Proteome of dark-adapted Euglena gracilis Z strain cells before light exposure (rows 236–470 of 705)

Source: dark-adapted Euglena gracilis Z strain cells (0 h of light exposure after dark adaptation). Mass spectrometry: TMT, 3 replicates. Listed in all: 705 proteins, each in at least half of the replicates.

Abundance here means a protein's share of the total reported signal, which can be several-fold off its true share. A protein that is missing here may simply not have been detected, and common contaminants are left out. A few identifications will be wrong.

• EGYM00163_39458 Uncharacterized protein [0.1%]
• EGYM00163_20319 TPR_REGION domain-containing protein [0.1%]
• EGYM00392_3058 Uncharacterized protein [0.1%]
• EGYM00163_51584 Serine hydroxymethyltransferase [0.098%]
• alp Fructose-bisphosphate aldolase from Euglena gracilis [0.098%]
• GSL2 Beta-1,3-glucan synthase from Euglena gracilis [0.098%]
• EGYM00163_36674 MPN domain-containing protein [0.098%]
• EGYM00163_40260 Protein kinase domain-containing protein [0.098%]
• EGYM00163_19665 Uncharacterized protein [0.097%]
• EGYM00163_3521 SOR_SNZ domain-containing protein [0.097%]
• EGYM00392_32607 Uncharacterized protein [0.097%]
• EGYM00163_26845 Plug_translocon domain-containing protein [0.096%]
• EGYM00163_42648 V-ATPase_H_C domain-containing protein [0.096%]
• EGL Endo-1,3-beta-glucanase from Euglena gracilis [0.096%]
• EGYM00392_15572 3-isopropylmalate dehydratase [0.096%]
• EGYM00163_15428 FCP1 homology domain-containing protein [0.095%]
• EGYM00163_43288 Ribosomal_S10 domain-containing protein [0.095%]
• A0A2R4IKY2 Glycylpeptide N-tetradecanoyltransferase from Euglena gracilis [0.094%]
• EGYM00163_47943 S5 DRBM domain-containing protein [0.094%]
• EGYM00392_3539 Protein kinase domain-containing protein [0.094%]
• EGYM00163_38411 Uncharacterized protein [0.093%]
• EGYM00163_28496 Uncharacterized protein [0.093%]
• EGYM00163_50213 PFK domain-containing protein [0.092%]
• EGYM00163_19382 Uncharacterized protein [0.092%]
• EGYM00163_3308 Seryl-tRNA synthetase [0.091%]
• Q39721 Cytoskeletal protein from Euglena gracilis [0.09%]
• EGYM00163_21937 D-3-phosphoglycerate dehydrogenase [0.09%]
• EGYM00163_31360 Uncharacterized protein [0.089%]
• EGYM00163_28011 SPX domain-containing protein [0.089%]
• EGYM00392_3646 Uncharacterized protein [0.089%]
• EGYM00163_33271 Uncharacterized protein [0.089%]
• EGYM00392_22976 Uncharacterized protein [0.089%]
• E6Y2N7 ADP,ATP carrier protein from Euglena gracilis [0.088%]
• EGYM00163_40970 Uncharacterized protein [0.088%]
• EGYM00392_51783 4Fe-4S His(Cys)3-ligated-type domain-containing protein [0.088%]
• EGYM00163_50568 Ras-related protein Rab [0.087%]
• EGYM00392_27929 Uncharacterized protein [0.087%]
• EGYM00392_47945 Uncharacterized protein [0.087%]
• EGYM00392_18786 Uncharacterized protein [0.087%]
• EGYM00163_35465 Uncharacterized protein [0.087%]
• ntr2 NADPH-dependent thioredoxin reductase from Euglena gracilis [0.086%]
• EGYM00163_46867 Uncharacterized protein [0.085%]
• EGYM00163_27679 HP domain-containing protein [0.085%]
• EGYM00163_50023 Lactoylglutathione lyase [0.084%]
• EGYM00163_39391 Uncharacterized protein [0.084%]
• EGYM00163_26547 CCT-theta [0.084%]
• EGYM00163_50709 Small nuclear ribonucleoprotein Sm D3 [0.084%]
• EGYM00163_52472 Ribosomal_L7Ae domain-containing protein [0.084%]
• atpA ATP synthase subunit alpha, chloroplastic from Euglena gracilis [0.083%]
• A4QPI3 Chloroplast light-harvesting complex II protein Lhcbm6 from Euglena gracilis [0.083%]
• EGYM00392_39676 Aconitate hydratase [0.083%]
• EGYM00163_51192 Transaldolase [0.081%]
• EGYM00392_42502 Uncharacterized protein [0.081%]
• EGYM00392_26328 40S ribosomal protein S26 [0.081%]
• FBP Fructose-bisphosphatase from Euglena gracilis [0.081%]
• EGYM00163_10317 M16C_associated domain-containing protein [0.081%]
• EGYM00163_52409 Uncharacterized protein [0.081%]
• EGYM00163_22373 Uncharacterized protein [0.08%]
• GNL Lactonase from Euglena gracilis [0.08%]
• EGYM00392_38721 Protein kinase domain-containing protein [0.08%]
• EGYM00163_39037 Tr-type G domain-containing protein [0.08%]
• EGYM00163_50231 Alanine--tRNA ligase [0.08%]
• EGYM00392_28878 Uncharacterized protein [0.079%]
• EGYM00392_7412 Polyadenylate-binding protein [0.078%]
• EGYM00163_38791 Uncharacterized protein [0.078%]
• EGYM00392_24430 Uncharacterized protein [0.078%]
• A0A1L3A3E1 Glutamyl-tRNA reductase from Euglena gracilis [0.077%]
• EGYM00392_33755 AAA domain-containing protein [0.077%]
• EGYM00163_41169 Prohibitin [0.077%]
• EGYM00392_24147 SRP_SPB domain-containing protein [0.076%]
• EGYM00163_30998 Fumarate hydratase [0.076%]
• EGYM00163_41411 E1 ubiquitin-activating enzyme [0.076%]
• EGYM00163_18251 Uncharacterized protein [0.076%]
• ntr1 Thioredoxin reductase from Euglena gracilis [0.076%]
• EGYM00163_49100 Uncharacterized protein [0.075%]
• EGYM00163_30688 Small nuclear ribonucleoprotein Sm D2 [0.075%]
• EGYM00163_1679 Electron transfer flavoprotein subunit beta [0.075%]
• COXII Cytochrome c oxidase subunit 2 from Euglena gracilis [0.075%]
• EGYM00392_1816 UDP-glucose 6-dehydrogenase [0.074%]
• EGYM00392_2865 Tr-type G domain-containing protein [0.074%]
• EGYM00163_15742 Eukaryotic translation initiation factor 3 subunit I [0.074%]
• EGYM00392_15971 Acetyl-CoA carboxylase [0.074%]
• EGYM00163_50789 Uncharacterized protein [0.074%]
• EGYM00163_15192 GDP-mannose 4,6-dehydratase [0.074%]
• EGYM00392_5772 Uncharacterized protein [0.074%]
• EGYM00392_26418 Uncharacterized protein [0.074%]
• EGYM00163_29145 Uncharacterized protein [0.074%]
• EGYM00163_30188 Protein kinase domain-containing protein [0.074%]
• EGYM00163_44289 Uncharacterized protein [0.073%]
• EGYM00392_30377 Prohibitin [0.073%]
• EGYM00163_32610 Uncharacterized protein [0.073%]
• psbA Photosystem II protein D1 from Euglena gracilis [0.071%]
• EGYM00392_7899 Fructose-bisphosphate aldolase [0.071%]
• psbB Photosystem II CP47 reaction center protein from Euglena gracilis [0.071%]
• rpl5 Large ribosomal subunit protein uL5c from Euglena gracilis [0.071%]
• EGYM00392_36873 Fumarate hydratase [0.071%]
• EGYM00392_15080 Ornithine aminotransferase [0.071%]
• EGYM00163_23068 Ribosomal_S13_N domain-containing protein [0.07%]
• EGYM00163_25444 Proteasome subunit alpha type [0.07%]
• EGYM00163_27565 Uncharacterized protein [0.07%]
• EGYM00163_43956 Uncharacterized protein [0.07%]
• CYP97H1 Carotene hydroxylase from Euglena gracilis [0.07%]
• EGYM00163_39563 Matrin-type domain-containing protein [0.07%]
• EGYM00163_30533 Kinesin motor domain-containing protein [0.07%]
• EGYM00163_22839 Uncharacterized protein [0.069%]
• EGYM00163_33247 AAA domain-containing protein [0.069%]
• EGYM00163_44857 Glycine cleavage system P protein [0.069%]
• EGYM00163_30751 CCR4-NOT transcription complex subunit 11 [0.069%]
• EGYM00392_15507 Magnesium-protoporphyrin IX monomethyl ester (oxidative) cyclase [0.068%]
• EGYM00163_30399 Inosine-5'-monophosphate dehydrogenase [0.068%]
• EGYM00392_53755 Ribosomal_L30 domain-containing protein [0.067%]
• A0A0S3ITV0 Glyceraldehyde-3-phosphate dehydrogenase from Euglena gracilis [0.067%]
• apx Ascorbate peroxidase from Euglena gracilis [0.067%]
• EGYM00163_39682 Phosphoenolpyruvate carboxykinase (GTP) [0.067%]
• EGYM00163_47501 Uncharacterized protein [0.067%]
• EGYM00163_17961 Complex1_49kDa domain-containing protein [0.066%]
• EGYM00163_43150 Uncharacterized protein [0.066%]
• EGYM00163_26587 Uncharacterized protein [0.066%]
• EGYM00392_41935 RRM domain-containing protein [0.066%]
• EGYM00163_38231 Valyl-tRNA synthetase [0.066%]
• EGYM00163_30900 Uncharacterized protein [0.065%]
• EGYM00392_28242 Uncharacterized protein [0.065%]
• EGYM00163_29669 Threonyl-tRNA synthetase [0.065%]
• EGYM00163_2120 Uncharacterized protein [0.064%]
• EGYM00392_42492 Uncharacterized protein [0.064%]
• EGYM00163_46187 Uncharacterized protein [0.064%]
• EGYM00163_20289 Uncharacterized protein [0.064%]
• EGYM00163_50656 Uncharacterized protein [0.063%]
• EGYM00163_16376 Peptidyl-prolyl cis-trans isomerase [0.063%]
• EGYM00163_50667 Phosphoglycerate mutase [0.063%]
• EGYM00163_49334 Protein kinase domain-containing protein [0.063%]
• rpl20 50S ribosomal protein L20, chloroplastic from Euglena gracilis [0.062%]
• EGYM00163_37800 Leucine zipper transcription factor-like protein 1 [0.062%]
• EGYM00392_54207 Methyltransferase [0.062%]
• EGYM00392_4306 Sm domain-containing protein [0.062%]
• EGYM00163_34428 Thioredoxin domain-containing protein [0.062%]
• A0A0S3IU38 Triosephosphate isomerase [0.062%]
• EGYM00392_19655 Coatomer subunit alpha [0.062%]
• EGYM00163_23896 Uncharacterized protein [0.061%]
• crtQ 9,9'-di-cis-zeta-carotene desaturase from Euglena gracilis [0.061%]
• Lhca4 Chloroplast light-harvesting complex I protein from Euglena gracilis [0.06%]
• EGYM00392_23026 Uncharacterized protein [0.06%]
• EGYM00163_444 5-aminoimidazole-4-carboxamide ribonucleotide formyltransferase [0.06%]
• EGYM00163_48101 Uncharacterized protein [0.06%]
• EGYM00163_50994 Uncharacterized protein [0.06%]
• EGYM00392_2612 zf-CHCC domain-containing protein [0.059%]
• ntr3 Thioredoxin reductase from Euglena gracilis [0.059%]
• EGYM00163_29856 Endo-1,3(4)-beta-glucanase [0.059%]
• EGYM00163_35690 T-complex protein 1 subunit gamma [0.059%]
• EGYM00163_31264 Uncharacterized protein [0.058%]
• EGYM00392_53736 Phenylalanyl-tRNA synthetase beta subunit [0.058%]
• EGYM00163_28478 Glucose-6-phosphate isomerase [0.058%]
• EGYM00163_41504 Autophagy-related protein [0.058%]
• EGYM00163_28473 Uncharacterized protein [0.057%]
• EGYM00392_11472 Uncharacterized protein [0.057%]
• S5CH27 cAMP-dependent protein kinase dimerization/docking domain from Euglena gracilis [0.057%]
• EGYM00163_51465 Uncharacterized protein [0.057%]
• EGYM00163_30406 Histidinol dehydrogenase [0.057%]
• EGYM00392_45663 Uncharacterized protein [0.056%]
• EGYM00163_43657 Pyruvate carboxyltransferase domain-containing protein [0.056%]
• EGYM00163_39366 Uncharacterized protein [0.056%]
• EGYM00392_622 Uncharacterized protein [0.056%]
• EGYM00392_42418 Glycinamide ribonucleotide synthetase [0.055%]
• EGYM00163_7017 PROTEASOME_ALPHA_1 domain-containing protein [0.055%]
• EGYM00163_35547 Uncharacterized protein [0.055%]
• EGYM00392_25467 GDP-L-fucose synthase [0.055%]
• EGYM00392_43832 CoA carboxyltransferase C-terminal domain-containing protein [0.054%]
• EGYM00163_17944 Uncharacterized protein [0.054%]
• EGYM00392_17242 Histidine--tRNA ligase [0.054%]
• EGYM00163_39044 W2 domain-containing protein [0.054%]
• EGYM00163_24256 Uncharacterized protein [0.054%]
• EGYM00392_31933 Uncharacterized protein [0.053%]
• EGYM00392_7177 RRM domain-containing protein [0.053%]
• EGYM00392_48276 Uncharacterized protein [0.053%]
• EGYM00163_17797 Aminomethyltransferase [0.053%]
• EGYM00392_26379 H(+)-transporting two-sector ATPase [0.053%]
• EGYM00163_9710 TIP120 domain-containing protein [0.052%]
• rps9 30S ribosomal protein S9, chloroplastic from Euglena gracilis [0.051%]
• EGYM00163_50911 Proteasome subunit alpha type [0.051%]
• EGYM00163_23954 Uncharacterized protein [0.051%]
• EGYM00163_5418 Uncharacterized protein [0.051%]
• EGYM00392_5256 Protochlorophyllide reductase [0.051%]
• EGYM00163_51374 MHD domain-containing protein [0.05%]
• EGYM00163_30925 Uncharacterized protein [0.05%]
• EGYM00392_5134 Nop domain-containing protein [0.049%]
• EGYM00392_3087 Ribosomal_L2_C domain-containing protein [0.049%]
• EGYM00163_41767 Aspartyl-tRNA synthetase [0.049%]
• EGYM00392_56210 Uncharacterized protein [0.049%]
• EGYM00392_49616 Uncharacterized protein [0.049%]
• rps7 30S ribosomal protein S7, chloroplastic from Euglena gracilis [0.048%]
• EGYM00392_10424 V-type proton ATPase subunit C [0.048%]
• EGYM00163_18365 Electron transfer flavoprotein subunit alpha [0.048%]
• EGYM00392_16643 Uncharacterized protein [0.048%]
• EGYM00163_1012 PPIase cyclophilin-type domain-containing protein [0.048%]
• EGYM00163_49733 Uncharacterized protein [0.047%]
• A4QPH7 Chloroplast light-harvesting protein CP29 Lhcb4 from Euglena gracilis [0.047%]
• EGYM00163_523 Clp R domain-containing protein [0.047%]
• EGYM00392_34948 40S ribosomal protein S6 [0.047%]
• EGYM00163_46041 Carrier domain-containing protein [0.047%]
• EGYM00392_39314 Uncharacterized protein [0.047%]
• EGYM00163_52306 Chorismate synthase [0.047%]
• EGYM00163_31262 Uncharacterized protein [0.047%]
• Lhcbm10 Chloroplast light-harvesting complex II protein from Euglena gracilis [0.046%]
• A4QPH9 Chloroplast light-harvesting complex II protein Lhcbm3 from Euglena gracilis [0.046%]
• P36177 Translation initiation factor IF-3, chloroplastic from Euglena gracilis [0.046%]
• EGYM00392_27222 Isocitrate dehydrogenase [0.046%]
• EGYM00163_50306 COP9 signalosome complex subunit 4 [0.046%]
• EGYM00163_51427 Uncharacterized protein [0.046%]
• EGYM00392_54297 SKIP_SNW domain-containing protein [0.045%]
• EGYM00392_8583 Protein kinase domain-containing protein [0.045%]
• L-GalLDH L-galactono-1,4-lactone dehydrogenase from Euglena gracilis [0.045%]
• EGYM00392_7181 Methionyl-tRNA synthetase [0.044%]
• EGYM00392_43241 Uncharacterized protein [0.044%]
• EGYM00163_26877 Aldo_ket_red domain-containing protein [0.044%]
• EGYM00163_24546 Uncharacterized protein [0.043%]
• EGYM00163_23988 Electron transfer flavoprotein-ubiquinone oxidoreductase [0.043%]
• EGYM00392_6702 Uncharacterized protein [0.043%]
• EGYM00163_19876 Importin N-terminal domain-containing protein [0.043%]
• EGYM00163_18240 Uncharacterized protein [0.043%]
• EGYM00163_47322 Uncharacterized protein [0.043%]
• B5AEK8 Calcium/calmodulin dependent protein kinase II from Euglena gracilis [0.042%]
• EGYM00392_13705 Homoaconitase, mitochondrial [0.042%]
• EGYM00163_42346 Uncharacterized protein [0.042%]
• EGYM00392_38983 Nucleolar GTP-binding protein 1 [0.042%]
• EGYM00392_7969 Peptidylprolyl isomerase [0.042%]
• EGYM00163_29734 Uncharacterized protein [0.042%]
• EGYM00163_41699 CCT-alpha [0.041%]
• EGYM00392_24148 SRP54 domain-containing protein [0.041%]
• EGYM00392_48774 Serine O-acetyltransferase [0.041%]
• A0A1L3A3V4 Coproporphyrinogen oxidase from Euglena gracilis [0.041%]
• EGYM00163_30801 ANK_REP_REGION domain-containing protein [0.041%]
• EGYM00163_48840 Uncharacterized protein [0.041%]
• EGYM00163_586 TPR_REGION domain-containing protein [0.04%]
• EGYM00392_47 Epimerase domain-containing protein [0.04%]
• EGYM00163_25509 Uncharacterized protein [0.04%]